# PF3D7_1362700 (Uncharacterized protein) in Plasmodium falciparum

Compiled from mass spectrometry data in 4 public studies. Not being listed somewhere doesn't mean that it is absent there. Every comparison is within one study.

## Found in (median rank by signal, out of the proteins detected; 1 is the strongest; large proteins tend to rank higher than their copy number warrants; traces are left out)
gametocytes	#250 of 4300 (1 study)
cultured cells	#1400 of 3800 (2 studies, 840 to 1900)
asexual blood stage (Plasmodium falciparum with Homo sapiens)	#2800 of 5900 (1 study)

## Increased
Plasmodium falciparum parasites in cultured human red blood cells, whole cell lysate; GID1 knockout vs wild type: 1.7-fold (n=5)
Plasmodium falciparum parasites in cultured human red blood cells, whole cell lysate; GID2 knockout vs wild type: 2.8-fold (n=5)

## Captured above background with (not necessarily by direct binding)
streptavidin pull-downs from Plasmodium falciparum 3D7-iGP stage III gametocytes grown in human erythrocytes; SPM3-BirA*-GFP pull-down vs parental control pull-down: 2.2-fold (n=3)